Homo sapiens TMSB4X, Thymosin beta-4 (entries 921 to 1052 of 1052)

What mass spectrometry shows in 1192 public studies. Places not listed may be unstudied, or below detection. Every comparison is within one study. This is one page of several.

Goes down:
HSV-1 infection 48 h vs 0 h [human gingival fibroblasts cultured in vitro]: 1.7× (n=3)
V8 protease (24 h) vs vehicle control [culture medium of human HaCaT keratinocytes]: 7.1× (n=5)
MG132 vs DMSO in complete medium [human HEK293T cells]: 1.9× (n=4)
MG132 vs DMSO in cysteine-free medium [human HEK293T cells]: 2× (n=4)
JMJD5 (KDM8) knockout vs wild type [human HepG2 cells]: 3× (n=3)
simvastatin (25 µM, 48 h) vs vehicle control [human HepG2 cells]: 3.5× (n=3, technical repeats)
HCMV infection (72 h) vs mock, in wild-type cells [human HFF-1 foreskin fibroblasts]: 1.7× (n=4)
Torin2 (24 h) vs DMSO [human HMC3 microglial cells]: 1.6× (n=3)
PHLDA1 silencing vs control shRNA [human IMR-32 neuroblastoma cells stably transduced with shRNA lentivirus]: 4.5× (n=5)
iPSC 201B7 vs parental dermal fibroblasts [human induced pluripotent stem cells 201B7 vs human dermal fibroblasts HDF1388 in culture]: 4.1× (n=3)
JC polyomavirus infection (day 21) vs mock infection [small extracellular vesicles from the supernatant of human iPSC-derived astrocytes]: 1.9× (n=4)
JC polyomavirus infection (day 28) vs mock infection [small extracellular vesicles from the supernatant of human iPSC-derived astrocytes]: 1.9× (n=4)
LPS (100 ng/ml, 24 h) vs untreated [human iPSC-derived microglia from healthy control lines]: 2.8× (n=2, technical repeats)
HSV-1 (MOI 1, 5 days) vs mock infection [human iPSC-derived (KOLF2.1J) neurons differentiated for 21 days]: 2.3× (n=3)
day 4 of differentiation vs day 0 iPSCs [human Ff-I01 iPSCs differentiated into hepatocyte-like cells in 2D culture]: 1.3× (n=2)
day 7 of differentiation vs day 0 iPSCs [human Ff-I01 iPSCs differentiated into hepatocyte-like cells in 2D culture]: 2.7× (n=3)
day 9 of differentiation vs day 0 iPSCs [human Ff-I01 iPSCs differentiated into hepatocyte-like cells in 2D culture]: 3.3× (n=3)
day 11 of differentiation vs day 0 iPSCs [human Ff-I01 iPSCs differentiated into hepatocyte-like cells in 2D culture]: 6.2× (n=3); this study has 3 more such comparisons
G2 phase vs G1 phase [human K562 cells separated by centrifugal elutriation]: 1.4× (n=3)
heat shock (0 h recovery) vs mock shock [NP-40-soluble proteins of human K562 cells]: 1.4× (n=3)
hypoxia (1% O2, 48 h) vs normoxia at day 20 [iPSC-derived kidney organoids at day 20 of differentiation]: 1.9× (n=4)
25 µM rosiglitazone (72 h) vs untreated [human KKU-100 cholangiocarcinoma cells]: 1.7× (n=3)
differentiation day 3 (72 h) vs proliferating myoblasts (day -1) [immortalized human KM155C25 skeletal muscle satellite cells]: 1.9× (n=3)
differentiation day 4 (96 h) vs proliferating myoblasts (day -1) [immortalized human KM155C25 skeletal muscle satellite cells]: 2.2× (n=3)
lung adenocarcinoma vs matched adjacent normal lung [surgically resected lung tissue from lung adenocarcinoma patients]: 1.5× (n=22)
fibrotic uninvolved airways vs non-fibrotic control airways [airway cells laser-microdissected from human lung tissue sections]: 2.1× (n=6)
fibrotic honeycomb airways vs non-fibrotic control airways [airway cells laser-microdissected from human lung tissue sections]: 2.4× (n=6)
co-culture with MDA-MB-231 cells (24 h, Transwell) vs culture alone [human MCF7 breast cancer cells]: 1.9× (n=3)
co-culture with neural progenitor cells vs spheroids alone [human MCF-7 breast cancer cells FACS-sorted from 3D spheroids]: 6× (n=4)
hypoxia (1% O2) vs normoxia [mitochondria isolated from human MCF-7 cells]: 3×
SORT1 overexpression vs empty vector [albumin-depleted conditioned medium from human MHCC97L hepatocellular carcinoma cells]: 4.2× (n=3)
JPH203 vs untreated [human MIA PaCa-2 pancreatic cancer cells]: 1.6× (n=3)
100 nM crenolanib vs DMSO control [human MOLM-14 acute myeloid leukemia cells]: 2× (n=3)
M2c (M-CSF, then IL-10) vs M1 (GM-CSF, then LPS and IFN-γ) [primary human monocyte-derived macrophages differentiated in vitro from blood CD14+ monocytes]: 14× (n=4)
IFN-γ (48 h) vs no IFN-γ, both with PTP4A1 siRNA [human NCI-H1944 lung adenocarcinoma cells]: 1.4× (n=3)
KANSL2 overexpression vs empty-vector control [human NCI-H929 multiple myeloma cells]: 1.5× (n=4)
SHP099 vs DMSO [conditioned medium of human pancreatic stellate cells]: 2× (n=3)
STAU1 knockdown vs control [human RD embryonal rhabdomyosarcoma cells]: 2.7× (n=3)
day 8 vs day 0 of neuronal induction, 3D culture [human ReNcell neural stem cells differentiated into neurons]: 1.6× (n=2)
day 18 vs day 0 of neuronal induction, 3D culture [human ReNcell neural stem cells differentiated into neurons]: 1.9× (n=2)
palbociclib alone (enlarged) vs palbociclib plus Torin1 for 6 days [human RPE1 cells arrested in G1 with palbociclib]: 1.6× (n=3)
enlarged cells vs contact-inhibited cells, both in palbociclib for 6 days [human RPE1 cells arrested in G1 with palbociclib]: 1.6× (n=3)
heterozygous USP7 knockout vs wild type, differentiated [human SH-SY5Y neuroblastoma cells]: 1.7× (n=3)
retinoic acid then retinoic acid plus TPA in 10% FBS for 6 days vs undifferentiated [human SH-SY5Y neuroblastoma cells]: 1.6× (n=3)
oxaliplatin vs untreated, both with scramble siRNA [human SW620 colorectal cancer cells]: 2.1× (n=3)
oxaliplatin vs untreated, both with OGT knockdown [human SW620 colorectal cancer cells]: 2.7× (n=3)
20 nm ammonium gold nanoparticles (15 µg/mL, 24 h) vs untreated [undifferentiated human THP-1 monocytic cells]: 1.5× (n=3)
Semliki Forest virus infection vs mock [human THP-1 cells]: 1.9× (n=4)
TNF plus cycloheximide (24 h) vs before treatment [culture supernatant of human THP-1 cells]: 3.5× (n=4)
M1 polarisation (IFN-γ and LPS) vs unpolarised M0 [serum-free conditioned medium from PMA-differentiated human THP-1 macrophages]: 2× (n=3)
DON vs untreated [human U1 promonocytic cells latently infected with HIV-1]: 2.2× (n=3)
DON plus prostratin vs untreated [human U1 promonocytic cells latently infected with HIV-1]: 1.7× (n=3)
TNF plus Smac mimetic plus IDN-6556 (3 h) vs untreated [culture supernatant of human U937 cells]: 1.7× (n=4)
TNF plus Smac mimetic plus IDN-6556 (7 h) vs untreated [culture supernatant of human U937 cells]: 2× (n=4)
DON vs untreated [human U937 promonocytic cells]: 1.7× (n=3)
DON plus prostratin vs untreated [human U937 promonocytic cells]: 1.4× (n=3)
etoposide-resistant WERI-ETOR vs parental WERI-RB1 [human WERI-RB1 retinoblastoma cells]: 2.2× (n=5)

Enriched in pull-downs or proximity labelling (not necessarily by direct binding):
anti-ADAR1 IP vs IgG IP [anti-ADAR1 pull-downs from human Flp-In T-REx 293 cells vs anti-IgG pull-downs from human Flp-In T-REx 293 cells]: quantified only in ADAR1 IP (n=6)
3D spheres enriched for cancer stem cells vs adherent 2D culture [primary high-grade serous ovarian cancer cells derived from patient ascites and cultured ex vivo]: 1.9× (n=10)

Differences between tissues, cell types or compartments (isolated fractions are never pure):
embryonal carcinoma cells vs foreskin fibroblasts [Homo sapiens]: 3.4× lower (n=3)
immune-enriched vs tumor-enriched cellular neighborhood [archival FFPE triple-negative breast cancer tissue, laser-microdissected cellular neighborhoods]: 4.5× higher (n=4)
P1 subpopulation vs unfractionated bulk sEVs [Homo sapiens cardiac progenitor cells extracellular vesicles]: 3× higher (n=4)
P2 subpopulation vs unfractionated bulk sEVs [Homo sapiens cardiac progenitor cells extracellular vesicles]: 4.3× lower (n=4)
P3 subpopulation vs unfractionated bulk sEVs [Homo sapiens cardiac progenitor cells extracellular vesicles]: 8.3× lower (n=4)
P1 vs P2 subpopulation [small extracellular vesicles from human cardiac progenitor cell cultures, SEC-separated]: 14× higher (n=4)
nucleus vs cytosol, resting cells [Homo sapiens CD4+ T cells]: 13× lower (n=3)
membrane/organelle fraction vs cytosol, resting cells [Homo sapiens CD4+ T cells]: 6.4× lower (n=3)
CD8+ T cells vs B cells [Homo sapiens]: 5× lower (n=4)
DCX-YFP high vs DCX-YFP negative cells, time point 1 [FACS-sorted cells from human cerebral organoids carrying a DCX-YFP reporter]: 1.6× higher (n=3)
cultured fibroblasts vs cultured keratinocytes [Homo sapiens]: 5.1× higher (n=5)
fibroblasts vs iPSCs [Homo sapiens]: 2.4× higher (n=3)
foreskin fibroblasts vs H9 embryonic stem cells [Homo sapiens]: 2.8× higher (n=3)
red HAVOC partition vs bulk section [FFPE IDH-wild-type glioblastoma tissue sections]: 2.6× lower (n=3)
immortalized HCMEC/D3 cells vs primary HBMVEC [Homo sapiens]: 1.7× lower (n=3)
HepG2 cells vs PH5CH hepatocytes [Homo sapiens]: quantified only in PH5CH (n=3)
HT-29 cells vs iPSCs [Homo sapiens]: 2.1× lower (n=3)
HUVECs vs iPSCs [Homo sapiens]: 29× higher (n=3)
Venus-positive (proglucagon-expressing) cells vs Venus-negative cells [FACS-sorted cells from human ileal organoids with a Venus reporter in the proglucagon gene]: 3.1× lower (n=3)
hiPS cells vs HEK293 cells, both carrying inducible KRAB-dCas9 [Homo sapiens]: 34× higher (n=3)
KURAMOCHI vs NIHOVCAR3 cells [Homo sapiens]: 2× higher (n=6)
MCF-7 vs HEK293 cells [Homo sapiens]: 4.5× higher (n=3)
nucleus vs cytosol [human neural stem cells]: 2.1× lower (n=4)
hSYN1::dTomato+ neurons vs SOX2::EGFP+ progenitors at day 120 [Homo sapiens]: 1.7× higher (n=3)
islets vs exocrine tissue, non-pregnant [Homo sapiens]: 1.9× lower (n=6)
red blood cells vs dermal interstitial fluid [Homo sapiens]: 4.1× lower (n=5)
RKO cells vs iPSCs [Homo sapiens]: 6.3× lower (n=3)
SCC-25 cells vs HSC-6 cells [Homo sapiens]: 3× higher (n=3)
spinal cord vs cerebral cortex [formalin-fixed paraffin-embedded mid-gestation human fetal brain tissue (14-16 gestational weeks)]: 2.3× lower (n=6)
white matter vs cortex in control brain [laser-microdissected formalin-fixed post-mortem human brain tissue]: 1.7× higher (n=3)

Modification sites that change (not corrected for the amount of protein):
K26 acetylation (P62328): MS-275 (3 µM, 24 h) vs untreated [human HAP1 cells]: 1.5× higher (n=3)
K26 acetylation (P62328): HDAC3 knockout with catalytically inactive HDAC3 vs wild type [human HAP1 cells]: 3× higher (n=3)
K26 ubiquitylation (GlyGly on lysine) (P62328): atrial fibrillation vs sinus rhythm [left atrial appendage tissue of patients undergoing cardiac valve surgery]: 1.9× lower (n=3)
K39 acetylation (P62328): MS-275 (3 µM, 24 h) vs untreated [human HAP1 cells]: 1.5× higher (n=3)
K39 acetylation (P62328): HDAC3 knockout with catalytically inactive HDAC3 vs wild type [human HAP1 cells]: 2.2× higher (n=3)
K39 ubiquitylation (GlyGly on lysine) (P62328): atrial fibrillation vs sinus rhythm [left atrial appendage tissue of patients undergoing cardiac valve surgery]: 1.6× lower (n=3)
K4 acetylation (P62328): HDAC3 knockout with catalytically inactive HDAC3 vs wild type [human HAP1 cells]: 2.8× higher (n=3)
K4 ubiquitylation (GlyGly on lysine) (P62328): atrial fibrillation vs sinus rhythm [left atrial appendage tissue of patients undergoing cardiac valve surgery]: 1.6× lower (n=3)
S2 phosphorylation (P62328): prostaglandin E2 vs untreated [human primary CD8+ T cells]: 2.9× lower (n=5)
S2 phosphorylation (P62328): Salmonella infection (30 min) vs uninfected [human HCT116 cells]: 1.6× higher (n=3)
S2 phosphorylation (P62328): monkeypox virus infection (24 h) vs mock [human foreskin fibroblast HFF-1 cells]: 2.7× higher (n=5)
S2 phosphorylation (P62328): cardiac progenitor cell EVs (30 min) vs PBS [human HMEC-1 microvascular endothelial cells]: 2.1× higher (n=3)
S2 phosphorylation (P62328): calcium ionophore-derived EVs (30 min) vs PBS [human HMEC-1 microvascular endothelial cells]: 2.1× higher (n=3)
S2 phosphorylation (P62328): activation for 15 min vs unstimulated [human Jurkat T cells]: 2.2× higher (n=3)
S2 phosphorylation (P62328): activation for 6 h vs unstimulated [human Jurkat T cells]: 1.7× higher (n=3)
S2 phosphorylation (P62328): activation for 18 h vs unstimulated [human Jurkat T cells]: 2.9× higher (n=3)
S2 phosphorylation (P62328): overnight delay vs direct processing, both snap-frozen [mononuclear cells from acute myeloid leukemia patient blood, snap-frozen]: 1.8× higher (n=2)
S2 phosphorylation (P62328): lapatinib (24 h) vs DMSO [human OE19 oesophageal adenocarcinoma cells]: 2× lower (n=3)
S2 phosphorylation (P62328): vvDD-IL2 vaccinia virus infection vs mock [human PANC-1 pancreatic carcinoma cells]: 1.7× higher (n=4)
S2 phosphorylation (P62328): USP7 inhibitor (4 h) vs untreated [human retinal pigment epithelial cells]: 2× lower (n=2)
S2 phosphorylation (P62328): 4 days vs 0 min of differentiation [human pluripotent stem cells differentiating into cerebral organoids]: 1.7× lower (n=4)
S2 phosphorylation (P62328): lipid-tethered Siglec-9 glycopolypeptide vs vehicle, both with LPS for 5 min [CMAS knockout THP-1 macrophages stimulated with LPS]: 1.7× higher (n=3)
S31 phosphorylation (P62328): 30 min anti-IgM stimulation vs unstimulated, both with DMSO solvent [human BL-2 Burkitt lymphoma cells]: 1.3× higher (n=2)
S31 phosphorylation (P62328): SCF (30 min) vs untreated [human skin-derived mast cells cultured from skin]: quantified only in SCF 30 min (n=3)
S31 phosphorylation (P62328): SCF (30 min) vs untreated [human skin-derived mast cells cultured from foreskin tissue]: quantified only in SCF 30 min (n=3)
S44 phosphorylation (P62328): CRP-XL (10 µg/ml, 5 min) vs resting [washed blood platelets from healthy adult volunteers]: 1.4× lower (n=5)
S44 phosphorylation (P62328): overnight delay vs direct processing, both snap-frozen [mononuclear cells from acute myeloid leukemia patient blood, snap-frozen]: 2.9× higher (n=2)
T23 phosphorylation (P62328): CRP-XL (10 µg/ml, 5 min) vs resting [washed blood platelets from healthy adult volunteers]: 3.4× higher (n=5)
T23 phosphorylation (P62328): VEGFA (5 min) vs untreated [human coronary artery endothelial cells in culture]: 4.5× higher (n=4)
T23 phosphorylation (P62328): VEGFA (15 min) vs untreated [human coronary artery endothelial cells in culture]: 3.5× higher (n=4)
T23 phosphorylation (P62328): cardiac progenitor cell EVs (30 min) vs PBS [human HMEC-1 microvascular endothelial cells]: 2.3× higher (n=3)
T23 phosphorylation (P62328): calcium ionophore-derived EVs (30 min) vs PBS [human HMEC-1 microvascular endothelial cells]: 1.9× higher (n=3)
T23 phosphorylation (P62328): overnight delay vs direct processing, both snap-frozen [mononuclear cells from acute myeloid leukemia patient blood, snap-frozen]: 7.9× higher (n=2)
T23 phosphorylation (P62328): differentiated adipocytes (solvent) vs preadipocytes [differentiated human SGBS adipocytes at day 12 vs human SGBS preadipocytes]: 2.3× higher (n=4)
T23 phosphorylation (P62328): lipid-tethered Siglec-9 glycopolypeptide vs vehicle, both with LPS for 5 min [CMAS knockout THP-1 macrophages stimulated with LPS]: 1.7× higher (n=3)
T34 phosphorylation (P62328): HBSS starvation (1 h) vs fed DMEM [human A549 cells]: 2.9× higher (n=6)
T34 phosphorylation (P62328): 10% serum (10 min) vs untreated [human BT-474 cells]: 4.5× lower (n=4)
T34 phosphorylation (P62328): 10% serum (10 min) vs untreated [human DLD-1 cells]: 4.3× lower (n=4)
T34 phosphorylation (P62328): calcium ionophore-derived EVs (30 min) vs PBS [human HMEC-1 microvascular endothelial cells]: 2.6× higher (n=3)
T34 phosphorylation (P62328): 10% serum (10 min) vs untreated [human MIA PaCa-2 cells]: 1.8× lower (n=4)
T34 phosphorylation (P62328): differentiated adipocytes (solvent) vs preadipocytes [differentiated human SGBS adipocytes at day 12 vs human SGBS preadipocytes]: 2.7× lower (n=4)
T34 phosphorylation (P62328): SCF (30 min) vs untreated [human skin-derived mast cells cultured from skin]: 1.7× lower (n=3)
T34 phosphorylation (P62328): SCF (30 min) vs untreated [human skin-derived mast cells cultured from foreskin tissue]: 1.7× lower (n=3)